Glycine N-methyltransferase (gnmt), Salmo salar [A0A1S3KSQ5]

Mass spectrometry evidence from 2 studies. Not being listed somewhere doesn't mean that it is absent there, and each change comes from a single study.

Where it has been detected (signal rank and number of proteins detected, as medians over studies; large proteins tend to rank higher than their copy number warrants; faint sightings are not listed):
pituitary gland: no. 930 of 9400 (1 study)
skin mucus: no. 430 of 860 (1 study)
telencephalon: no. 1900 of 9700 (1 study)
medulla oblongata: no. 3600 of 9100 (1 study)
optic tectum: no. 4600 of 9400 (1 study)
cerebellum: no. 5300 of 9300 (1 study)